# Caenorhabditis elegans bcas-2 (Pre-mRNA-splicing factor SPF27) [Q22417]

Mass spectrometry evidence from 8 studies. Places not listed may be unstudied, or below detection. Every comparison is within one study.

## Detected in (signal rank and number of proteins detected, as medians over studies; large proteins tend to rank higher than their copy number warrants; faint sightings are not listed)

embryo  #1200 of 1900 (1 study)
whole animal  #2600 of 6000 (1 study)
young adult  #2600 of 5200 (2 studies, 2200 to 3000)
whole organism  #2500 of 4800 (2 studies, 1800 to 3200)
gonad  #1900 of 2700 (1 study)

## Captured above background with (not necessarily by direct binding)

anti-GFP nanobody pull-downs from embryo extracts of C. elegans expressing GFP-3xFLAG-CMTR-1; GFP-CMTR-1 pull-down vs control beads: quantified only in GFP-CMTR-1 IP (n=4)